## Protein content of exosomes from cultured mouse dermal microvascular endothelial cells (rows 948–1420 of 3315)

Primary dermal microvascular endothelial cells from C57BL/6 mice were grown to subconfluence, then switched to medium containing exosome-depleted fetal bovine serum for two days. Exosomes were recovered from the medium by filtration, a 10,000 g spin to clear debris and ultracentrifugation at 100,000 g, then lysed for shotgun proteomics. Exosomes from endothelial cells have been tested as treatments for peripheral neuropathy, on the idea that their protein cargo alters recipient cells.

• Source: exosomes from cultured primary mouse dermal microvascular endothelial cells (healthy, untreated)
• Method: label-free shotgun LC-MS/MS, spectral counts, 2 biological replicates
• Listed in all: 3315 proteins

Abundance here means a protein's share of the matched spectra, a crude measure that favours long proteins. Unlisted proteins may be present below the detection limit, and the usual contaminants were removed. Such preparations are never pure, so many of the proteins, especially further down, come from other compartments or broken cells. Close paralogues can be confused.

948. Prcp	0.024%, found in 1 of 2, known location: lysosome
949. Aco2	0.024%, found in 1 of 2, known location: mitochondrion
950. Basp1	0.023%, found in 1 of 2, known location: cell membrane and cell projection
951. Cc2d1b	0.023%, known location: nucleus
952. Smurf2	0.023%, known location: nucleus and cytoplasm
953. Snx1	0.023%, known location: endosome membrane and Golgi
954. Crk	0.023%, known location: cytoplasm and cell membrane
955. Exoc7	0.023%, known location: cytoplasm and cytosol
956. Prom1	0.023%, known location: apical cell membrane and cell projection
957. Calm2	0.023%, known location: cytoplasm and cytoskeleton
958. Prrc2a	0.022%, known location: cytoplasm and nucleus
959. Steap2	0.022%, known location: cell membrane and endosome membrane
960. Sacs	0.022%, known location: cytoplasm
961. Sigirr	0.022%, known location: membrane
962. Lrrc8c	0.022%, known location: cell membrane and endoplasmic reticulum
963. Slc6a6	0.022%, known location: cell membrane
964. Cp	0.022%, known location: secreted
965. Ifitm2	0.022%, known location: cell membrane and lysosome
966. Psma3	0.022%, known location: cytoplasm and nucleus
967. Glipr2	0.022%, known location: Golgi
968. Zan	0.022%, known location: cell membrane
969. Shc1	0.022%, known location: cytoplasm and cell junction
970. Jak1	0.022%, known location: endomembrane system
971. Lrp2	0.022%, known location: apical cell membrane and endosome lumen
972. Abcb1a	0.022%, known location: cell membrane and apical cell membrane
973. Akt1	0.022%, known location: cytoplasm and nucleus
974. Ptprj	0.022%, known location: cell membrane and cell projection
975. Mcf2l	0.022%, known location: cytoplasm and cell membrane
976. Lrrc57	0.022%, known location: membrane
977. Psma4	0.022%, known location: cytoplasm and nucleus
978. Myo1e	0.022%, known location: cytoplasm and cell junction
979. Ube2l3	0.022%, known location: nucleus and cytoplasm
980. Marcksl1	0.022%, known location: cytoplasm and cytoskeleton
981. Baz1b	0.022%, known location: nucleus
982. Atxn10	0.022%, known location: cytoplasm and perinuclear region
983. Txn	0.022%, known location: nucleus and cytoplasm
984. Slc1a4	0.022%, known location: membrane and melanosome
985. Lgals3	0.022%, known location: cytoplasm and nucleus
986. Calu	0.022%, known location: endoplasmic reticulum and Golgi
987. Tnfrsf10b	0.022%, known location: membrane
988. Trpc3	0.022%, known location: cell membrane
989. Pikfyve	0.022%, known location: endosome membrane and early endosome membrane
990. Uevld	0.022%
991. Stx7	0.022%, known location: early endosome membrane
992. Arl6	0.022%, known location: cell projection and cilium membrane
993. Lamp1	0.022%, known location: lysosome and endosome membrane
994. Lama3	0.022%, known location: secreted and extracellular space
995. Tenm4	0.022%, known location: cell membrane and cell projection
996. Robo4	0.022%
997. Acot11	0.022%, known location: mitochondrion and cytoplasm
998. Bod1l	0.022%, known location: chromosome
999. Hic2	0.022%, known location: nucleus
1000. Dmd	0.022%, known location: cell membrane and sarcolemma
1001. Ktn1	0.022%, known location: endoplasmic reticulum
1002. Snx2	0.022%, known location: early endosome membrane and cell projection
1003. Dag1	0.022%, known location: secreted and extracellular space
1004. Tomm34	0.022%, known location: cytoplasm and mitochondrion
1005. Adsl	0.022%
1006. S100a11	0.022%, known location: cytoplasm and nucleus
1007. Gart	0.022%
1008. Grn	0.022%, known location: secreted and lysosome
1009. Rps19	0.022%, known location: cytoplasm and nucleus
1010. Mlkl	0.022%, known location: cytoplasm and cell membrane
1011. Sec23b	0.022%, known location: cytoplasmic vesicle and copii-coated vesicle membrane
1012. Psma5	0.022%, known location: cytoplasm and nucleus
1013. Rab1b	0.022%, known location: cytoplasm and membrane
1014. Slc7a5	0.022%, known location: apical cell membrane and cell membrane
1015. Prkar2b	0.022%, known location: cytoplasm and cell membrane
1016. Ppib	0.022%, known location: endoplasmic reticulum and melanosome
1017. Ppp3ca	0.022%, known location: cytoplasm and cell membrane
1018. Wnk1	0.022%, known location: cytoplasm and nucleus
1019. Diaph1	0.022%, known location: cell membrane and cell projection
1020. Ctsb	0.022%, known location: lysosome and melanosome
1021. Prnp	0.022%, known location: cell membrane and Golgi
1022. Fam184b	0.022%
1023. Slc7a1	0.022%, known location: cell membrane
1024. Myo9b	0.022%, known location: cytoplasm and cell cortex
1025. Mtcl1	0.022%, known location: lateral cell membrane and apical cell membrane
1026. Itga1	0.022%, known location: membrane
1027. C4b	0.022%, known location: secreted and cell surface
1028. Cldnd1	0.022%, known location: cell junction and tight junction
1029. Golga4	0.022%, known location: cytoplasm and Golgi
1030. Adh5	0.022%, known location: cytoplasm
1031. Pld2	0.022%, known location: cell membrane
1032. Myh7b	0.022%, known location: membrane
1033. Cep162	0.022%, known location: cytoplasm and cytoskeleton
1034. Fat2	0.022%, known location: cell membrane and cell junction
1035. Dbnl	0.022%, known location: cytoplasm and cytoskeleton
1036. Asxl3	0.022%, known location: nucleus
1037. Vwa5a	0.022%
1038. Sbds	0.022%, known location: cytoplasm and nucleus
1039. Rps26	0.022%, known location: cytoplasm and cytosol
1040. Megf10	0.022%, known location: cell membrane and cell projection
1041. Akr1b1	0.022%, known location: cytoplasm
1042. Git1	0.022%, known location: cytoplasm and presynapse
1043. Copb2	0.022%, known location: cytoplasm and cytosol
1044. Agrn	0.022%, known location: synapse and cell membrane
1045. Tmc5	0.022%, known location: membrane
1046. Arcn1	0.022%, known location: cytoplasm and Golgi
1047. Tspan31	0.022%, known location: membrane
1048. Hprt1	0.022%, known location: cytoplasm
1049. Tnpo1	0.022%, known location: cytoplasm and nucleus
1050. Syne3	0.022%, known location: nucleus and rough endoplasmic reticulum
1051. Lgmn	0.022%, known location: lysosome
1052. Ldhb	0.022%, known location: cytoplasm and mitochondrion
1053. Rpl24	0.022%, known location: cytoplasm
1054. Stab2	0.022%, known location: cytoplasm and cell membrane
1055. Rgn	0.022%, known location: cytoplasm
1056. Psmd5	0.022%
1057. Atp6ap2	0.022%, known location: endoplasmic reticulum and lysosome
1058. Oog3	0.022%
1059. Pdia6	0.022%, known location: endoplasmic reticulum and cell membrane
1060. Rps5	0.022%, known location: cytoplasm and nucleus
1061. Trpm7	0.022%, known location: cell membrane and cytoplasmic vesicle membrane
1062. Atp5f1a	0.022%, known location: mitochondrion and cell membrane
1063. Fhad1	0.022%, known location: cell projection and cilium
1064. Vamp8	0.022%, known location: lysosome and late endosome membrane
1065. Peg3	0.022%, known location: nucleus and cytoplasm
1066. Hmcn2	0.022%, known location: secreted and extracellular space
1067. Eftud2	0.022%, known location: nucleus
1068. Plod3	0.022%, known location: rough endoplasmic reticulum and endoplasmic reticulum
1069. Card11	0.022%, known location: cytoplasm and membrane raft
1070. Psmd6	0.022%
1071. Gak	0.022%, known location: cytoplasm and perinuclear region
1072. Snx6	0.022%, known location: early endosome membrane and cytoplasmic vesicle
1073. Hnrnpf	0.022%, known location: nucleus and nucleoplasm
1074. Egfl7	0.022%, known location: secreted and extracellular space
1075. Smc3	0.022%, known location: nucleus and chromosome
1076. Prpf8	0.022%, known location: nucleus
1077. Megf6	0.022%, known location: secreted
1078. Cops4	0.022%, known location: cytoplasm and nucleus
1079. Srsf3	0.022%, known location: nucleus and cytoplasm
1080. Asah1	0.022%, known location: lysosome and secreted
1081. Gps1	0.022%, known location: cytoplasm and nucleus
1082. Srsf6	0.022%, known location: nucleus
1083. Xpo1	0.022%, known location: cytoplasm and nucleus
1084. Rpl35	0.022%, known location: cytoplasm
1085. Rpl38	0.022%, known location: cytoplasm
1086. Psmc1	0.022%, known location: cytoplasm and nucleus
1087. Sf3b1	0.021%, found in 1 of 2, known location: nucleus
1088. Rcc2	0.021%, found in 1 of 2, known location: nucleus and nucleolus
1089. Hnrnpc	0.021%, found in 1 of 2, known location: nucleus
1090. Psmd1	0.021%, found in 1 of 2
1091. Ap3d1	0.021%, found in 1 of 2, known location: cytoplasm and Golgi
1092. Kif1b	0.02%, found in 1 of 2, known location: cytoplasm and cytoskeleton
1093. Mertk	0.02%, found in 1 of 2, known location: cell membrane
1094. Hcls1	0.02%, found in 1 of 2, known location: mitochondrion
1095. Bicd2	0.02%, found in 1 of 2, known location: Golgi and cytoplasm
1096. Muc2	0.02%, known location: secreted
1097. Traf7	0.02%, known location: cytoplasmic vesicle and cytoplasm
1098. Chd7	0.02%, known location: nucleus
1099. Reln	0.02%, known location: secreted and extracellular space
1100. Cd80	0.02%, known location: cell membrane
1101. Sorl1	0.02%, known location: Golgi and endosome membrane
1102. Prkaca	0.02%, known location: cytoplasm and cell membrane
1103. Rab22a	0.02%, known location: endosome membrane and cell membrane
1104. Stx6	0.02%, known location: Golgi and recycling endosome membrane
1105. Acap2	0.02%, known location: endosome membrane and cell membrane
1106. Nbeal2	0.02%, known location: endoplasmic reticulum
1107. Slc8a1	0.02%, known location: cell membrane
1108. Kmt2d	0.02%, known location: nucleus
1109. Rhbdf1	0.02%, known location: endoplasmic reticulum and Golgi
1110. Epha3	0.02%, known location: cell membrane and secreted
1111. Micall2	0.02%, known location: cell membrane and cell junction
1112. Pdcd5	0.02%
1113. Etf1	0.02%, known location: cytoplasm
1114. Ccbe1	0.02%, known location: secreted
1115. Igfn1	0.02%, known location: nucleus and cytoplasm
1116. Stk25	0.02%, known location: cytoplasm and Golgi
1117. Sh3glb1	0.02%, known location: cytoplasm and Golgi
1118. Setd2	0.02%, known location: nucleus and chromosome
1119. Golga3	0.02%, known location: cytoplasm and Golgi
1120. Tmem106b	0.02%, known location: late endosome membrane and lysosome
1121. Adss2	0.02%, known location: cytoplasm and mitochondrion
1122. Adgrg1	0.02%, known location: cell membrane and secreted
1123. Fhl3	0.02%, known location: nucleus and cytoplasm
1124. Rab9a	0.02%, known location: cell membrane and endoplasmic reticulum
1125. Atp7a	0.02%, known location: Golgi and cell membrane
1126. Atp2b2	0.02%, known location: cell membrane and apical cell membrane
1127. Hycc1	0.02%, known location: cytoplasm and cytosol
1128. Tspan6	0.02%, known location: membrane
1129. Msln	0.02%, known location: cell membrane and Golgi
1130. Tbcd	0.019%, known location: cell junction and tight junction
1131. Eif4b	0.019%
1132. Lmbrd2	0.019%, known location: cell membrane
1133. Cc2d1a	0.019%, known location: cytoplasm and nucleus
1134. Tet2	0.019%, known location: nucleus and chromosome
1135. Tmed10	0.019%, known location: endoplasmic reticulum and Golgi
1136. Col6a2	0.019%, known location: secreted and extracellular space
1137. Esyt1	0.019%, known location: endoplasmic reticulum and cell membrane
1138. Nap1l1	0.019%, known location: nucleus and cytoplasm
1139. Nxn	0.019%, known location: cytoplasm and cytosol
1140. Megf8	0.019%, known location: membrane
1141. Cdc42bpa	0.019%, known location: cytoplasm and cell projection
1142. Arf4	0.019%, known location: Golgi and membrane
1143. Taok3	0.019%, known location: cytoplasm and cell membrane
1144. Raet1c	0.019%, known location: cell membrane
1145. Cpne2	0.019%, known location: cytoplasm and nucleus
1146. Casp4	0.019%, known location: cytoplasm and cytosol
1147. Dnah5	0.019%, known location: cytoplasm and cytoskeleton
1148. Med12	0.019%, known location: nucleus
1149. Ep300	0.019%, known location: cytoplasm and nucleus
1150. Wdfy4	0.019%, known location: early endosome and endoplasmic reticulum
1151. Stx8	0.019%, known location: membrane
1152. Alpl	0.019%, known location: cell membrane and extracellular vesicle membrane
1153. Zfyve26	0.019%, known location: cytoplasm and cytoskeleton
1154. Akr1b8	0.019%, known location: cytoplasm
1155. Gfpt1	0.019%
1156. Arhgap11a	0.019%, known location: nucleus
1157. Dock7	0.019%, known location: cell projection and axon
1158. Rai1	0.019%, known location: cytoplasm and nucleus
1159. Akap9	0.019%, known location: Golgi and cytoplasm
1160. Svep1	0.019%, known location: secreted and nucleus
1161. Cnksr3	0.019%, known location: cytoplasm and apical cell membrane
1162. Ms4a4d	0.019%, known location: membrane
1163. Kat6b	0.019%, known location: nucleus
1164. Tmem9b	0.019%, known location: lysosome and early endosome membrane
1165. Ube2v1	0.019%, known location: nucleus
1166. Abcg2	0.019%, known location: cell membrane and apical cell membrane
1167. Marf1	0.019%, known location: peroxisome
1168. Psma1	0.019%, known location: cytoplasm and nucleus
1169. Capn7	0.019%, known location: nucleus
1170. Tmem59	0.019%, known location: late endosome membrane and lysosome
1171. Zdhhc20	0.019%, known location: Golgi and cell membrane
1172. Sqstm1	0.019%, known location: cytoplasmic vesicle and autophagosome
1173. Ubr5	0.019%, known location: nucleus and cytoplasm
1174. Fam177a1	0.019%
1175. Grap	0.019%, known location: membrane and synapse
1176. Abca13	0.019%, known location: cytoplasmic vesicle membrane
1177. Arhgap1	0.019%, known location: cytoplasm
1178. Muc19	0.019%, known location: secreted
1179. Itga9	0.019%, known location: membrane
1180. Adamts16	0.019%, known location: secreted and extracellular space
1181. Sipa1l3	0.019%, known location: apical cell membrane
1182. Dlst	0.019%, known location: mitochondrion and nucleus
1183. Zrsr2-ps1	0.019%, known location: nucleus
1184. Ryr3	0.019%, known location: sarcoplasmic reticulum membrane
1185. Rps25	0.019%, known location: cytoplasm
1186. Egf	0.019%, known location: membrane
1187. Dclre1a	0.019%, known location: nucleus
1188. Rp1	0.019%, known location: cytoplasm and cytoskeleton
1189. Adk	0.019%, known location: nucleus and cytoplasm
1190. Plxnb1	0.019%, known location: cell membrane
1191. Rab23	0.019%, known location: cell membrane and cytoplasm
1192. Tmbim1	0.019%, known location: membrane and lysosome
1193. Prkch	0.019%, known location: cytoplasm
1194. Dnajc6	0.019%, known location: cytoplasmic vesicle and clathrin-coated vesicle
1195. Thbs2	0.019%
1196. Prex1	0.019%, known location: cytoplasm and cytosol
1197. Psma6	0.019%, known location: cytoplasm and nucleus
1198. Lamb3	0.019%, known location: secreted and extracellular space
1199. Prps2	0.019%
1200. Plcg2	0.019%, known location: membrane raft
1201. Park7	0.019%, known location: cell membrane and cytoplasm
1202. Ranbp2	0.019%, known location: nucleus and nuclear pore complex
1203. Zfhx3	0.019%, known location: nucleus and cytoplasm
1204. Rab13	0.019%, known location: cell membrane and cytoplasmic vesicle membrane
1205. Serinc3	0.019%, known location: cell membrane and Golgi
1206. Drosha	0.019%, known location: nucleus and nucleolus
1207. Zc3h4	0.019%, known location: chromosome
1208. Znfx1	0.019%, known location: mitochondrion and cytoplasm
1209. Smarcc1	0.019%, known location: nucleus and cytoplasm
1210. Eppk1	0.019%, known location: cytoplasm and cytoskeleton
1211. Laptm4a	0.019%, known location: endomembrane system and cell membrane
1212. Rtn3	0.019%, known location: endoplasmic reticulum and Golgi
1213. Pclo	0.019%, known location: presynaptic active zone
1214. Ergic1	0.019%, known location: endoplasmic reticulum and Golgi
1215. Elapor1	0.019%, known location: cell membrane and late endosome membrane
1216. Tg	0.019%, known location: secreted
1217. Pfkm	0.019%, known location: cytoplasm and cell projection
1218. Erbb2	0.019%, known location: cell membrane and cell projection
1219. Rpn1	0.019%, known location: endoplasmic reticulum
1220. Birc6	0.019%, known location: Golgi and endosome
1221. Kdm5a	0.019%, known location: nucleus and nucleolus
1222. Tubb6	0.019%, known location: cytoplasm and cytoskeleton
1223. Znf112	0.019%, known location: nucleus
1224. Arhgef1	0.019%, known location: cytoplasm and membrane
1225. Clmn	0.019%, known location: membrane and cytoplasm
1226. Rigi	0.019%, known location: cytoplasm and cell projection
1227. Washc5	0.019%, known location: cytoplasm and cytosol
1228. FAM120A	0.019%, known location: cytoplasm and cell membrane
1229. Hspd1	0.019%, known location: mitochondrion
1230. Srrt	0.019%, known location: nucleus and nucleoplasm
1231. Lipa	0.019%, known location: lysosome
1232. Abca6	0.019%, known location: Golgi
1233. Thoc2	0.019%, known location: nucleus and cytoplasm
1234. Sipa1	0.019%, known location: nucleus and cytoplasm
1235. Thsd7b	0.019%, known location: membrane
1236. Hexa	0.019%, known location: lysosome
1237. Drg2	0.019%, known location: nucleus and cytoplasm
1238. Srsf7	0.019%, known location: nucleus and cytoplasm
1239. Ckap5	0.019%, known location: cytoplasm and cytoskeleton
1240. Shmt2	0.019%, found in 1 of 2, known location: mitochondrion and cytoplasm
1241. Eif5b	0.019%, found in 1 of 2, known location: cytoplasm
1242. Nop56	0.019%, found in 1 of 2, known location: nucleus and nucleolus
1243. Pygl	0.019%, found in 1 of 2, known location: cytoplasm and cytosol
1244. Upf1	0.019%, found in 1 of 2, known location: cytoplasm and p-body
1245. Ago2	0.019%, found in 1 of 2, known location: cytoplasm and p-body
1246. Chd4	0.019%, found in 1 of 2, known location: nucleus and cytoplasm
1247. Tpp1	0.019%, found in 1 of 2, known location: lysosome and melanosome
1248. Plbd2	0.019%, found in 1 of 2, known location: lysosome
1249. Ahcyl1	0.017%, found in 1 of 2, known location: endoplasmic reticulum and cytoplasm
1250. Igsf3	0.017%, found in 1 of 2, known location: membrane
1251. Specc1	0.017%, found in 1 of 2, known location: nucleus and membrane
1252. Acta1	0.017%, found in 1 of 2, known location: cytoplasm and cytoskeleton
1253. Ash1l	0.017%, known location: nucleus and cell junction
1254. S100a13	0.017%, known location: cytoplasm and secreted
1255. Ankh	0.017%, known location: cell membrane
1256. Sh3bgrl	0.017%, known location: cytoplasm and cytosol
1257. Abca1	0.017%, known location: cell membrane and endosome
1258. Adgra2	0.017%, known location: cell membrane and cell projection
1259. Vldlr	0.017%, known location: membrane and clathrin-coated pit
1260. Sugt1	0.017%, known location: cytoplasm and nucleus
1261. Rala	0.017%, known location: cell membrane and cleavage furrow
1262. H60b	0.017%, known location: cell membrane
1263. Zmym2	0.017%, known location: nucleus
1264. Gpx1	0.017%, known location: cytoplasm and mitochondrion
1265. Cfap43	0.017%, known location: cell projection and cilium
1266. Pter	0.017%, known location: cytoplasm and cytosol
1267. Casp8	0.017%, known location: cytoplasm and nucleus
1268. Ccdc158	0.017%
1269. Trpm1	0.017%, known location: cell membrane and endoplasmic reticulum
1270. Ltbp1	0.017%, known location: secreted and extracellular space
1271. Fnbp1l	0.017%, known location: cytoplasm and cytoskeleton
1272. Arhgdib	0.017%, known location: cytoplasm and cytosol
1273. Slc12a7	0.017%, known location: cell membrane
1274. Atp13a3	0.017%, known location: recycling endosome membrane and early endosome membrane
1275. Atp11c	0.017%, known location: cell membrane and endoplasmic reticulum
1276. Chd6	0.017%, known location: nucleus and nucleoplasm
1277. Rps6ka2	0.017%, known location: nucleus and cytoplasm
1278. Qdpr	0.017%
1279. Enpp4	0.017%, known location: cell membrane
1280. Ints6	0.017%, known location: nucleus and chromosome
1281. Txndc17	0.017%, known location: cytoplasm
1282. Pgls	0.017%, known location: cytoplasm
1283. Rad54l	0.017%, known location: nucleus
1284. Naca	0.017%, known location: cytoplasm and nucleus
1285. Sgcd	0.017%, known location: cell membrane and sarcolemma
1286. Rab5b	0.017%, known location: cell membrane and early endosome membrane
1287. Rev3l	0.017%, known location: nucleus
1288. Col17a1	0.017%, known location: cell junction and hemidesmosome
1289. Cbfa2t2	0.017%, known location: nucleus
1290. Gfod1	0.017%, known location: secreted
1291. Srrm1	0.017%, known location: nucleus
1292. Ubr3	0.017%, known location: membrane
1293. Slc39a6	0.017%, known location: cell membrane and cell projection
1294. Morc4	0.017%, known location: nucleus
1295. Tmem176a	0.017%, known location: membrane
1296. Gpsm1	0.017%, known location: cytoplasm and cytosol
1297. Dido1	0.017%, known location: cytoplasm and nucleus
1298. Il10rb	0.017%, known location: membrane
1299. Clec1a	0.017%, known location: membrane
1300. Micu1	0.017%, known location: mitochondrion
1301. Aida	0.017%
1302. Blvra	0.017%, known location: cytoplasm and cytosol
1303. Dynll1	0.017%, known location: cytoplasm and cytoskeleton
1304. Map2k1	0.017%, known location: cytoplasm and cytoskeleton
1305. Arfgef2	0.017%, known location: cytoplasm and membrane
1306. Lrrcc1	0.017%, known location: cytoplasm and cytoskeleton
1307. Ryr2	0.017%, known location: sarcoplasmic reticulum membrane
1308. Exoc6b	0.017%
1309. Nlrp12	0.017%, known location: cytoplasm
1310. Obsl1	0.017%, known location: cytoplasm and perinuclear region
1311. Snap29	0.017%, known location: cytoplasm and Golgi
1312. Eif6	0.017%, known location: cytoplasm and nucleus
1313. Ift140	0.017%, known location: cytoplasm and cytoskeleton
1314. Crlf2	0.017%, known location: cell membrane and secreted
1315. Orc3	0.017%, known location: nucleus and chromosome
1316. Abcd4	0.017%, known location: endoplasmic reticulum and lysosome
1317. Ahsa1	0.017%, known location: cytoplasm and cytosol
1318. Dsp	0.017%, known location: cell junction and desmosome
1319. Rtl1	0.017%, known location: membrane
1320. Slco3a1	0.017%, known location: basolateral cell membrane and apical cell membrane
1321. Mapk4	0.017%, known location: cytoplasm and nucleus
1322. Rragd	0.017%, known location: cytoplasm and nucleus
1323. Dmwd	0.017%, known location: cytoplasm and nucleus
1324. Ranbp1	0.017%
1325. Rnf103	0.017%, known location: endoplasmic reticulum
1326. Fgfr1	0.017%, known location: cell membrane and nucleus
1327. Stam2	0.017%, known location: cytoplasm and early endosome membrane
1328. Ddx6	0.017%, known location: cytoplasm and p-body
1329. Pfkp	0.017%, known location: cytoplasm
1330. Reck	0.017%, known location: cell membrane
1331. Igf1r	0.017%, known location: cell membrane
1332. Nek4	0.017%, known location: cytoplasm and cell projection
1333. Dnah1	0.017%, known location: cytoplasm and cytoskeleton
1334. Otud7a	0.017%, known location: cytoplasm and nucleus
1335. Unc13c	0.017%, known location: cytoplasm and membrane
1336. Rnpep	0.017%, known location: secreted
1337. Dhx34	0.017%
1338. Pus7	0.017%, known location: nucleus
1339. Chmp2b	0.017%, known location: cytoplasm and cytosol
1340. Unc80	0.017%, known location: cell membrane and cell projection
1341. Ep400	0.017%, known location: nucleus
1342. Uba6	0.017%
1343. Kntc1	0.017%, known location: cytoplasm and nucleus
1344. Znf618	0.017%, known location: nucleus and chromosome
1345. Carmil3	0.017%, known location: cytoplasm and cell membrane
1346. Itgbl1	0.017%, known location: secreted
1347. Srsf4	0.017%, known location: nucleus
1348. Nup160	0.017%, known location: nucleus and nuclear pore complex
1349. Oga	0.017%, known location: cytoplasm and nucleus
1350. Adgrl4	0.017%, known location: cell membrane
1351. Nrde2	0.017%, known location: nucleus and nucleolus
1352. Otop3	0.017%, known location: cell membrane
1353. Pprc1	0.017%, known location: nucleus
1354. Plpp1	0.017%, known location: cell membrane and apical cell membrane
1355. Ogdh	0.017%, known location: mitochondrion and nucleus
1356. Clu	0.017%, known location: secreted and nucleus
1357. Gdf7	0.017%, known location: secreted
1358. Proca1	0.017%
1359. Nap1l4	0.017%, known location: nucleus and cytoplasm
1360. Atp6v1c1	0.017%, known location: cytoplasmic vesicle and secretory vesicle
1361. Incenp	0.017%, known location: chromosome and centromere
1362. Slit2	0.017%, known location: secreted
1363. Myo15a	0.017%, known location: cell projection and stereocilium
1364. Dusp3	0.017%, known location: nucleus and cytoplasm
1365. Fam111a	0.017%, known location: nucleus and chromosome
1366. Tpd52l2	0.017%
1367. Rgs19	0.017%, known location: membrane
1368. Casz1	0.017%, known location: nucleus
1369. Sycp2	0.017%, known location: nucleus and chromosome
1370. Chmp1b2	0.017%, known location: cytoplasm and cytosol
1371. Stambp	0.017%, known location: nucleus and membrane
1372. Bicc1	0.017%, known location: cytoplasm
1373. Psph	0.017%, known location: cytoplasm and cytosol
1374. Trps1	0.017%, known location: nucleus
1375. Brwd1	0.017%, known location: cytoplasm and nucleus
1376. Slc14a1	0.017%, known location: cell membrane and basolateral cell membrane
1377. Usp34	0.017%
1378. Galnt1	0.017%, known location: Golgi and secreted
1379. Spock1	0.017%, known location: secreted and extracellular space
1380. Timp2	0.017%, known location: secreted
1381. Smu1	0.017%, known location: cytoplasm and nucleus
1382. Ddb1	0.017%, known location: cytoplasm and nucleus
1383. Ccdc62	0.017%, known location: cytoplasm and nucleus
1384. Bltp3b	0.017%, known location: cytoplasm and cytosol
1385. Prdm16	0.017%, known location: nucleus and cytoplasm
1386. Cltb	0.017%, known location: cytoplasmic vesicle membrane and membrane
1387. Snx33	0.017%, known location: cytoplasm and cytosol
1388. Sp3	0.017%, known location: nucleus and pml body
1389. Fnip1	0.017%, known location: lysosome and cytoplasm
1390. B4galnt3	0.017%, known location: Golgi
1391. Eif5	0.017%, known location: cytoplasm
1392. Lama1	0.017%, known location: secreted and extracellular space
1393. Zfy1/Zfy2	0.017%, known location: nucleus
1394. Vps45	0.017%, known location: Golgi and endosome membrane
1395. Zranb3	0.017%, known location: nucleus and chromosome
1396. Smpdl3b	0.017%, known location: secreted and cell membrane
1397. Ybx1	0.017%, known location: cytoplasm and nucleus
1398. Cnbp	0.017%, known location: nucleus and cytoplasm
1399. Igfbp4	0.017%, known location: secreted
1400. Gprasp1	0.017%, known location: cytoplasm
1401. Lyst	0.017%, known location: cytoplasm
1402. Mif	0.017%, known location: secreted and cytoplasm
1403. Mark3	0.017%, known location: cell membrane and cell projection
1404. Col6a1	0.017%, known location: secreted and extracellular space
1405. Pcna	0.016%, known location: nucleus
1406. Cd200	0.016%, known location: cell membrane
1407. Ubtf	0.016%, known location: nucleus and nucleolus
1408. Srp14	0.016%, known location: cytoplasm
1409. Rpl12	0.016%, known location: cytoplasm
1410. Dnmt3a	0.016%, known location: nucleus and chromosome
1411. Tnks1bp1	0.016%, known location: nucleus and cytoplasm
1412. Stt3a	0.016%, known location: endoplasmic reticulum
1413. Fst	0.016%, known location: secreted and nucleus
1414. Cbr1	0.016%, known location: cytoplasm
1415. Hecw1	0.016%, known location: cytoplasm
1416. Dock8	0.016%, known location: cytoplasm and cell membrane
1417. Paf1	0.016%, known location: nucleus
1418. Fermt3	0.016%, known location: cell projection and podosome
1419. Rpl31	0.016%, known location: cytoplasm
1420. Synpo2	0.016%, known location: nucleus and cytoplasm